Mus musculus Atp2a3, Sarcoplasmic/endoplasmic reticulum calcium ATPase 3

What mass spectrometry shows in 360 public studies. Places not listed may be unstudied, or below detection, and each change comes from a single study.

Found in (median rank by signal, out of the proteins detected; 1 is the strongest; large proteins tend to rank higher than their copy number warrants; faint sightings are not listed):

- submandibular gland  rank 35 of 3900 (1 study)
- rectus femoris muscle  rank 43 of 2700 (1 study)
- sublingual gland  rank 57 of 3900 (1 study)
- colon epithelium (Mus musculus with Citrobacter rodentium)  rank 76 of 6300 (1 study)
- Purkinje cells  rank 69 of 2600 (1 study)
- peritoneal mast cells  rank 100 of 4700 (1 study)
- thoracic aorta  rank 140 of 7900 (1 study)
- blood basophils  rank 95 of 3700 (1 study)
- colon epithelial cells  rank 120 of 5800 (4 studies, 60 to 230)
- spleen B cells  rank 130 of 5900 (2 studies, 100 to 160)
- pancreatic islets  rank 140 of 5500 (7 studies, 68 to 270)
- proximal colon  rank 150 of 5900 (1 study)
- skeletal muscle  rank 130 of 4200 (6 studies, 13 to 1100)
- colon tuft cells  rank 60 of 830 (1 study)
- distal colon  rank 160 of 6000 (1 study)
- B cells  rank 180 of 6000 (3 studies, 130 to 610)
- glomerular endothelial cells  rank 150 of 4000 (1 study)
- intestinal epithelial cells  rank 220 of 7300 (1 study)
- blood myeloid cells  rank 230 of 6000 (1 study)
- skeletal muscle fibers  rank 150 of 1800 (1 study)
- lung neutrophils  rank 220 of 4000 (2 studies, 170 to 270)
- activated CD4+ T cells  rank 250 of 4600 (2 studies, 230 to 260)
- naive CD4+ T cells  rank 220 of 3500 (4 studies, 67 to 650)
- Paneth cells (Mus musculus with Salmonella enterica)  rank 260 of 4600 (1 study)
- peritoneal exudate cells  rank 270 of 4700 (1 study)
- Paneth cells  rank 270 of 4600 (1 study)
- induced regulatory T cells  rank 240 of 3800 (1 study)
- kidney glomerulus  rank 380 of 8800 (1 study)
- soleus muscle  rank 290 of 4800 (3 studies, 150 to 2000)
- lung endothelial cells  rank 130 of 900 (1 study)
- gastric epithelial cells  rank 290 of 4400 (1 study)
- colon secretory progenitor cells  rank 160 of 1100 (1 study)
- bone marrow neutrophils  rank 310 of 3700 (4 studies, 110 to 450)
- intestinal crypts  rank 320 of 3800 (2 studies, 290 to 350)
- glomeruli  rank 520 of 9700 (1 study)
- marginal zone B cells  rank 380 of 4900 (1 study)
- activated B cells  rank 470 of 7800 (2 studies, 370 to 580)
- splenic marginal zone B cells  rank 380 of 4900 (1 study)
- lineage-negative bone marrow cells  rank 360 of 4000 (1 study)
- naive CD8+ T cells  rank 420 of 4700 (2 studies, 340 to 490)
- colon enterocytes  rank 240 of 1500 (1 study)
- MIN6 cells  rank 470 of 5600 (2 studies, 270 to 660)
- bone marrow pro/pre-B cells  rank 400 of 4200 (1 study)
- intestinal crypt (Paneth cell-enriched)  rank 200 of 1000 (1 study)
- hematopoietic stem cells  rank 470 of 4900 (2 studies, 270 to 660)
- skeletal muscle endothelial cells  rank 190 of 810 (1 study)
- heart endothelial cells  rank 200 of 820 (1 study)
- dendritic cells  rank 180 of 560 (1 study)
- mast cells  rank 620 of 6600 (1 study)
- mesangial cells  rank 450 of 3500 (1 study)
- large intestine  rank 670 of 7300 (1 study)
- natural killer cells  rank 530 of 4600 (2 studies, 300 to 760)
- gastrocnemius muscle  rank 550 of 4700 (2 studies, 56 to 1000)
- ileum  rank 500 of 3800 (2 studies, 400 to 600)
- pancreas  rank 690 of 7000 (3 studies, 510 to 2600)
- spleen  rank 660 of 6100 (11 studies, middle half 520 to 960)
- bone marrow inflammatory monocytes  rank 690 of 6700 (1 study)
- CD4+ T cells  rank 680 of 6100 (9 studies, middle half 380 to 1400)
- colon  rank 510 of 3300 (12 studies, middle half 360 to 740)
- cerebellum  rank 610 of 4500 (10 studies, middle half 510 to 680)
- T cells  rank 640 of 5100 (4 studies, 420 to 930)
- leukemia stem cells  rank 730 of 6100 (2 studies, 430 to 1000)
- colon absorptive progenitor cells  rank 380 of 1600 (1 study)
- cardiomyocytes  rank 560 of 3400 (4 studies, 71 to 3700)
- spinal cord macrophages  rank 880 of 8400 (1 study)
- calvaria  rank 670 of 4600 (1 study)
- subcutaneous adipose tissue  rank 920 of 8700 (1 study)
- superior mesenteric artery  rank 490 of 2400 (1 study)
- lung  rank 720 of 5000 (19 studies, middle half 350 to 1000)
- bone marrow  rank 810 of 6200 (3 studies, 660 to 960)
- colon (Mus musculus with Citrobacter rodentium)  rank 710 of 4700 (1 study)
- glomerulus  rank 740 of 5100 (4 studies, 360 to 1700)
- AML cells  rank 780 of 5600 (1 study)
- intestinal smooth muscle  rank 330 of 960 (1 study)
- colonic mucus  rank 430 of 1500 (1 study)
- hematopoietic progenitor cells  rank 910 of 6600 (1 study)
- bone marrow myeloid cells  rank 190 of 300 (1 study)
- paw skin  rank 940 of 6900 (2 studies)
- bone marrow stromal cells  rank 330 of 800 (1 study)
- C2C12 myotubes  rank 880 of 5400 (2 studies, 360 to 1400)
- brown adipose tissue  rank 640 of 2600 (7 studies, 220 to 3000)
- visceral adipose tissue  rank 1200 of 8700 (1 study)
- brain endothelial cells  rank 760 of 3700 (6 studies, 350 to 2100)
- J774A.1 cells (Mus musculus with Mycobacterium smegmatis)  rank 250 of 390 (1 study)
- γδT17 cells  rank 980 of 6100 (1 study)
- alveolar type 2 cells  rank 780 of 3700 (1 study)
- cytotoxic T cells  rank 1000 of 6600 (5 studies, 680 to 1400)
- Th2 cells  rank 1100 of 7200 (2 studies, 840 to 1400)
- bone marrow monocytes  rank 840 of 4100 (1 study)
- small intestine  rank 1100 of 6900 (1 study)
- small intestine epithelium  rank 870 of 4200 (2 studies, 700 to 1000)
- thymus  rank 1200 of 7800 (3 studies, 600 to 1300)
- forebrain  rank 1200 of 7600 (1 study)
- tendon  rank 640 of 2300 (1 study)
- T-cell blasts  rank 880 of 4100 (1 study)
- Hoxb8-FL cells  rank 710 of 2600 (1 study)
- colon crypt stem cells  rank 590 of 1600 (1 study)
- cerebral microvessels  rank 700 of 2300 (1 study)
- forearm bone  rank 1200 of 6400 (1 study)
- sciatic nerve  rank 1300 of 7000 (3 studies, 520 to 4300)
- peritoneal macrophages  rank 1300 of 6800 (1 study)
- pelvis  rank 1200 of 6100 (1 study)
- cecal submucosal edema  rank 710 of 2100 (1 study)
- stomach  rank 1400 of 7400 (2 studies, 1300 to 1400)
- right ventricle  rank 1100 of 5000 (2 studies, 58 to 2200)
- intestine  rank 1300 of 6200 (2 studies, 870 to 1700)
- Ba/F3 cells  rank 1200 of 4900 (3 studies, 730 to 1300)
- intestinal villus  rank 530 of 1000 (1 study)
- diaphragm  rank 1300 of 6100 (1 study)
- femur  rank 1300 of 6200 (1 study)
- middle cerebral artery  rank 560 of 1100 (1 study)
- CD8+ T cells  rank 1400 of 6600 (13 studies, middle half 980 to 1500)
- forepaw  rank 1000 of 3500 (1 study)
- lymph node T cells  rank 1500 of 7000 (1 study)
- blood progenitor cells  rank 1600 of 8300 (1 study)
- circle of Willis  rank 1200 of 4000 (1 study)
- testis  rank 1700 of 8600 (3 studies, 1300 to 3500)
- Th17 cells  rank 1200 of 4600 (2 studies, 1100 to 1400)
- heart  rank 1200 of 4300 (12 studies, middle half 900 to 2400)
- preosteoclasts  rank 1400 of 5600 (1 study)
- MH22a cells  rank 1500 of 6300 (1 study)
- brain  rank 1500 of 6000 (19 studies, middle half 1100 to 2100)
- Hoxb8-derived macrophages  rank 1400 of 5100 (2 studies, 1200 to 1600)
- synovial fluid  rank 860 of 2000 (1 study)
- cecum  rank 1300 of 4200 (1 study)
- jejunum  rank 1500 of 5400 (3 studies, 1200 to 2000)
- subcutaneous white adipose tissue  rank 1700 of 5900 (2 studies, 910 to 2400)
- back skin  rank 1300 of 3600 (1 study)
- RAW264.7 cells  rank 1600 of 5100 (4 studies, 220 to 4000)
- monocytic MDSCs  rank 940 of 1900 (1 study)
- Hoxb8-derived neutrophils  rank 1400 of 3900 (1 study)
- small mesenteric artery  rank 730 of 1100 (1 study)
- aorta  rank 1500 of 4400 (3 studies, 1300 to 1800)
- preMegE bone marrow progenitors  rank 1500 of 4200 (1 study)
- splenic CD4+ T cells  rank 940 of 1700 (1 study)
- bone marrow-derived dendritic cells  rank 1200 of 2900 (2 studies, 1100 to 1400)
- lung tumor  rank 1700 of 5000 (2 studies, 1600 to 1800)
- pre-B cells  rank 1300 of 3000 (2 studies, 1100 to 1500)
- splenic red pulp macrophages  rank 2000 of 6400 (1 study)
- nucleus accumbens  rank 960 of 1500 (1 study)
- aortic root  rank 1200 of 2400 (1 study)
- fetal liver HSPCs  rank 1600 of 3800 (1 study)
- right atrium  rank 1900 of 5500 (2 studies, 1400 to 2500)
- muscle  rank 1600 of 3500 (2 studies, 1200 to 1900)
- bone marrow-derived macrophages  rank 1900 of 5100 (9 studies, middle half 1300 to 2000)
- granulosa cells  rank 1500 of 3200 (1 study)
- activated splenocytes  rank 2000 of 5000 (1 study)
- left ventricle  rank 2000 of 4900 (3 studies, 69 to 3400)
- podocytes  rank 1700 of 3500 (1 study)
- bone marrow-derived dendritic cells (Mus musculus with Murine coronavirus)  rank 1500 of 2600 (1 study)
- cortical GFP-negative cells  rank 2000 of 4700 (1 study)
- J774A.1 cells  rank 1700 of 3200 (2 studies, 240 to 3100)
- ear dermis  rank 1300 of 2000 (1 study)
- macrophages  rank 2300 of 5500 (2 studies, 1100 to 3400)
- cerebral cortex  rank 2900 of 7800 (2 studies, 270 to 5500)
- MutuDC cells  rank 2600 of 6400 (1 study)
- saliva  rank 1600 of 2200 (1 study)
- striatum  rank 3100 of 8300 (2 studies, 960 to 5200)
- heart left ventricle  rank 2400 of 5000 (3 studies, 680 to 3500)
- hippocampus  rank 2800 of 6700 (4 studies, 310 to 4200)
- left atrium  rank 2500 of 5300 (2 studies, 1900 to 3200)
- gonadal white adipocytes  rank 3100 of 7600 (1 study)
- CGR8 cells  rank 2700 of 6000 (1 study)
- NIH-3T3 cells  rank 2700 of 5700 (1 study)
- BMA3.1A7 cells  rank 2700 of 5500 (1 study)
- Hoxb8 progenitor cells  rank 2500 of 4800 (1 study)
- liver  rank 2900 of 6000 (19 studies, middle half 1500 to 4100)
- epididymal white adipose tissue  rank 2800 of 5300 (2 studies, 2400 to 3200)
- frontal cortex  rank 2600 of 4200 (1 study)
- immortalized macrophages  rank 2900 of 4900 (1 study)
- kidney  rank 3100 of 5900 (12 studies, middle half 1900 to 3500)
- liver-recruited macrophages  rank 2900 of 4600 (1 study)
- cardiac outflow tract  rank 3600 of 6200 (1 study)
- embryonic stem cells  rank 3800 of 6000 (6 studies, 880 to 5600)
- pluripotent stem cells  rank 4200 of 7000 (1 study)
- kidney tubules  rank 3900 of 6100 (2 studies, 3800 to 4100)
- astrocytes  rank 4100 of 6200 (1 study)
- adipose tissue  rank 4200 of 6500 (1 study)
- dorsal root ganglion  rank 4700 of 7600 (2 studies, 2600 to 6800)
- cortex  rank 4500 of 6700 (1 study)
- ovary  rank 5100 of 7900 (1 study)
- thalamus  rank 5600 of 8800 (1 study)

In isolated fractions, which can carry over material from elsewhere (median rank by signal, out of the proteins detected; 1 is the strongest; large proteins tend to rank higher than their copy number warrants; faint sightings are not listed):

- gastrocnemius muscle, soluble fraction  rank 13 of 4300 (1 study)
- skeletal muscle, myofibrillar fraction  rank 34 of 1100 (1 study)
- spleen, integral membranes  rank 69 of 2200 (1 study)
- bone marrow, membranes  rank 250 of 8500 (1 study)
- lung, integral membranes  rank 150 of 2200 (1 study)
- cerebellum, synaptic membranes  rank 200 of 3000 (1 study)
- bone marrow-derived dendritic cells, phagosomes  rank 240 of 2300 (1 study)
- intestine, integral membranes  rank 270 of 1900 (1 study)
- lung, extracellular vesicles  rank 320 of 2600 (1 study)
- heart, mitochondria  rank 300 of 2000 (1 study)
- blood plasma, extracellular vesicles  rank 240 of 1200 (2 studies, 46 to 440)
- lung, nuclear extract  rank 800 of 7400 (1 study)
- liver, membranes  rank 560 of 3400 (1 study)
- splenic dendritic cells, intracellular compartment  rank 400 of 1500 (1 study)
- striatum, synaptosomes  rank 940 of 7800 (1 study)
- brain, membranes  rank 740 of 4300 (2 studies, 660 to 830)
- heart, membranes  rank 830 of 4900 (1 study)
- brain microvessels, microvascular fragments  rank 1200 of 9100 (1 study)
- intestinal organoids, mitochondria  rank 730 of 2700 (1 study)
- mesothelial cells, membranes  rank 1300 of 6000 (1 study)

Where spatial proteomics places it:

- endoplasmic reticulum and golgi apparatus  E14TG2a cells

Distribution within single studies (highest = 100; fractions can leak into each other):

- glomerular endothelial cells 100, mesangial cells 33, podocytes 6
- skeletal muscle 100, heart 54, liver 38, lung 33, down to spleen 19
- brain 100, kidney 43, liver 23
- intestinal crypt (Paneth cell-enriched) 100, intestinal smooth muscle 54, intestinal villus 29
- lung 100, spleen 92, thymus 43
- brain 100, kidney 47, liver 35
- skeletal muscle 100, large intestine 2, lung 1, bone marrow 1, down to kidney 1
- sciatic nerve 100, paw skin 41, dorsal root ganglion 3, dorsal spinal cord 1
- cerebellum 100, hippocampus 11, tectum 10, striatum 7, down to frontal cortex 4

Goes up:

- primary B cells from mouse lymph nodes, activated in culture; rapamycin vs no rapamycin, both with anti-IgM + anti-CD40 + IL-4: 1.6x (n=3)
- brain of C57BL/6J mice; 4 weeks vs 1 week of age: 5.1x (n=9)
- brown adipose tissue of adult mice; germline Ucp1 knockout vs wild type: 1.3x (n=8)
- cortex of E15.5 mouse embryos; Yamanaka factor induction (i4F-NES) vs control: quantified only in Yamanaka factors (n=4)
- neutrophils differentiated from mouse Hoxb8 cells for 4 days vs mouse Hoxb8 cell-derived progenitors, before differentiation; day 4 neutrophils vs day 0 progenitors, control cells: 2.7x (n=3)
- mini-gut organoids grown from mouse Lgr5+ intestinal stem cells in Matrigel; differentiated enterocyte-like state (Wnt inhibition with IWP-2) vs crypt-like state (Wnt stimulation with CHIR99021): 3.9x (n=3)
- mini-gut organoids grown in Matrigel from mouse Lgr5+ intestinal stem cells; differentiated (Wnt inhibition, IWP-2) vs crypt-like (Wnt stimulation, CHIR99021): 4.1x (n=3)
- purified monocytic myeloid-derived suppressor cells differentiated ex vivo from bone marrow of C57BL/6 mice vs ex vivo differentiated bone marrow-derived myeloid cells of C57BL/6 mice cultured in B16F0-MCSF conditioned medium; monocytic MDSC vs TAM: 2.5x (n=3)
- MutuDC dendritic cell line from mouse; CpG vs mock: 1.9x (n=3)
- islets of Langerhans from young adult mice; beta-cell Atg7 knockout vs littermate control: 2.2x (n=3)
- primary myoblasts isolated from mouse gastrocnemius muscle and expanded in culture; ERK inhibitor (24 h) vs DMSO: 7.9x (n=3)
- back skin of adult mice; imiquimod with vehicle gel vs vehicle gel only: 1.6x (n=6)
- spleen of C57BL/6J mice; 4 weeks vs 1 week of age: 2.2x (n=10)

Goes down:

- aorta arch of adult male Ldlr-/- mice; high-fat diet vs normal chow diet: 1.9x (n=5)
- primary B cells from mouse lymph nodes, activated in culture; LPS + IL-4 stimulation vs naive: 1.8x (n=3)
- primary B cells from mouse lymph nodes; activated vs naive: 1.9x (n=3)
- CD19+ B cells sorted from lymph nodes of adult C57BL/6 mice; LPS and IL-4 (24 h) vs naive: 1.8x (n=3)
- B cells purified from lymph nodes of adult C57BL/6 mice; anti-CD40 (40 h) vs naive: 1.5x (n=3)
- B cells purified from lymph nodes of adult C57BL/6 mice; anti-CD40 + IL-4 (40 h) vs naive: 3x (n=3)
- B cells purified from lymph nodes of adult C57BL/6 mice; anti-IgM (40 h) vs naive: 2.5x (n=3)
- B cells purified from lymph nodes of adult C57BL/6 mice; anti-IgM + anti-CD40 (40 h) vs naive: 3.2x (n=3); this study has 2 more such comparisons
- FACS-sorted blood progenitor cells from mice; GATA-2 -77 enhancer mutant vs wild type: 1.7x (n=3)
- Ly6C-high CD11b-low monocytes (homeostatic osteoclast precursors) sorted from bone marrow of mice; chronic inflammation vs control, in CD11b-low precursors: 1.5x (n=4)
- sorted CD45-intermediate B220-intermediate IgM-negative pro- and pre-B cell precursors from bone marrow of mice; leukemia with heterozygous mutant IL7R vs control pro/pre-B cells: 1.8x (n=3)
- C2C12 mouse myotubes; T-cadherin siRNA vs control siRNA: 1.6x (n=4)
- CD8+ T cells from wild-type mice; CD3/CD28 stimulation for 48 h vs not stimulated, Foxk1 knockout: 3x (n=4)
- isolated colonic epithelial cells of mice; Citrobacter rodentium infection (14 days) vs uninfected, in epithelial Dhps-deleted mice: 1.5x (n=3)
- mouse embryonic fibroblasts and early iPSC colonies during reprogramming with Yamanaka factors; CYLD-deficient vs wild-type, day 3 of reprogramming: 2.1x (n=3)
- mouse embryonic fibroblasts and early iPSC colonies during reprogramming with Yamanaka factors; CYLD-deficient vs wild-type, day 4 of reprogramming: 3.8x (n=3)
- mouse embryonic stem cells (E14TG2a) differentiated towards epiblast-like cells; 48 h of epiblast-like cell induction vs untreated: 2.2x (n=4)
- epiblast-like cells differentiated for 48 h from mouse J1 embryonic stem cells vs naive mouse J1 embryonic stem cells cultured in 2i/LIF; epiblast-like cells (48 h differentiation) vs naive embryonic stem cells, both wild type: 4.3x (n=3)
- immortalized mouse macrophages (wild type); LPS (6 h) vs untreated: 13x (n=3)
- immortalized mouse macrophages (wild type); LPS (24 h) vs untreated: 12x (n=3)
- immortalized mouse macrophages with CRISPR MARCKS knockout; LPS (6 h) vs untreated, in MARCKS knockout cells: 4.5x (n=3)
- immortalized mouse macrophages with CRISPR MARCKS knockout; LPS (24 h) vs untreated, in MARCKS knockout cells: 3.2x (n=3)
- leukemia stem cell-enriched GFP+Kit+ bone marrow cells from mice transplanted with LSK cells transduced with an oncogene; AML1-ETO-driven vs MLL-AF9-driven leukemia: 6.5x (n=4)
- livers of adult female mice after 24 h fasting; hepatocyte Tsc1 knockout vs wild type: 1.6x (n=4)
- livers of adult female mice after 24 h fasting; hepatocyte Tsc1 knockout with RagA GTP vs wild type: 1.8x (n=4)
- lung tissue of mice; bleomycin-induced fibrosis at day 28 vs healthy day 0: 1.6x (n=4)
- lung tissue of mice; bleomycin vs saline, in Vcan heterozygous mice: 2.1x (n=3)
- lung of adult C57BL/6J mice; bleomycin (21 days) vs PBS, in wild type: 1.5x (n=3)
- SILAC heavy-labelled mouse MIN6 insulinoma cells; lean-mouse adipocyte EVs (ultracentrifugation) vs vehicle: 1.6x (n=4)
- SILAC heavy-labelled mouse MIN6 insulinoma cells; obese-mouse adipocyte EVs (ultracentrifugation) vs vehicle: 1.5x (n=4)
- pancreatic islets of female mice; beta-cell Vps41 knockout vs floxed control: 1.6x (n=3)
- skeletal muscle of C57BL/6N mice; CAG-TFAM overexpression vs control: 3.2x (n=4)
- back skin of adult mice; zileuton vs vehicle gel, both with imiquimod: 1.7x (n=6)
- back skin of adult mice; anti-IL-17RA antibody vs vehicle gel, both with imiquimod: 1.6x (n=6)
- superior mesenteric artery of 14-week-old mice; smooth muscle-specific LRP1 knockout vs wild type: 5.6x (n=4)

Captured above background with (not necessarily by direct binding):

- Strep-Tactin pull-downs from short-term expanded primary CD4+ T cells of mice; CD5-OST pull-down vs wild-type control pull-down, not stimulated: 5.4x (n=3)
- Strep-Tactin pull-downs from short-term expanded primary CD4+ T cells of mice; CD5-OST pull-down vs wild-type control pull-down, anti-CD3 and anti-CD4 stimulation for 30 s: quantified only in CD5 30 s (n=3)
- Strep-Tactin pull-downs from short-term expanded primary CD4+ T cells of mice; CD5-OST pull-down vs wild-type control pull-down, anti-CD3 and anti-CD4 stimulation for 300 s: quantified only in CD5 300 s (n=3)
- Strep-Tactin pull-downs from primary CD4+ T cells of mice; CD2-OST pull-down vs untagged wild-type control, both after 5 min anti-CD2 stimulation: quantified only in CD2-OST anti-CD2 5 min (n=3)

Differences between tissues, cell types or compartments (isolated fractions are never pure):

- Mus musculus; isolated brain endothelial cells vs full brain tissue: 3.2x higher (n=4)
- Mus musculus synaptic membranes; cerebellum vs hippocampus, males: 12x higher (n=4)
- Mus musculus; cerebellum vs frontal cortex: 24x higher (n=8)
- Mus musculus; secretory progenitors and deep crypt secretory cells vs stem cells: 6x higher (n=3)
- Mus musculus; tuft cells vs secretory progenitors and deep crypt secretory cells: 2.4x higher (n=3)
- Mus musculus; GFP-positive interneurons vs GFP-negative cells, both sham: 1.6x higher (n=6)
- Mus musculus; cTECs vs mTECs: 3.1x lower (n=3)
- laser-capture microdissected regions of mouse small intestine; crypt region (Paneth cell-enriched) vs villi: 2.8x higher (n=3)
- Mus musculus; kidney vs brain: 2.4x lower (n=2)
- Mus musculus; kidney vs brain: 2.1x lower (n=2)
- Mus musculus; liver vs brain: 4.4x lower (n=2)
- Mus musculus; liver vs brain: 2.9x lower (n=2)
- Mus musculus nuclear extract; lung vs liver, ZT7: 21x higher (n=3)
- Mus musculus nuclear extract; lung vs liver, ZT10: 5x higher (n=3)
- Mus musculus; mesangial cells vs endothelial cells: 2.8x lower (n=5)
- Mus musculus; sorted mast cells vs total peritoneal exudate cells: 3x higher (n=6)
- Mus musculus; pDC vs cDC1: 1.9x higher (n=4)
- Mus musculus; pDC vs cDC2: 1.7x higher (n=4)
- Mus musculus; podocytes vs endothelial cells: 17x lower (n=5)
- Mus musculus; preCFU-E vs preMegE, both wild type: 5.8x lower (n=3)
- heart tissue of mice; right atrium vs right ventricle: 2.6x higher (n=3)
- Mus musculus T-cell blasts; TIS vs parental cell lysate: 2.9x lower (n=3)
- Mus musculus T-cell blasts; TIS vs parental cell lysate: 2.6x lower (n=3)
- Mus musculus T-cell blasts; exosomes vs parental cell lysate: 5.5x lower (n=3)
- Mus musculus T-cell blasts; CD8+ vs CD4+ T-cell blast lysate: 2x lower (n=3)
- Mus musculus; thymus vs spleen: 2.4x lower (n=3)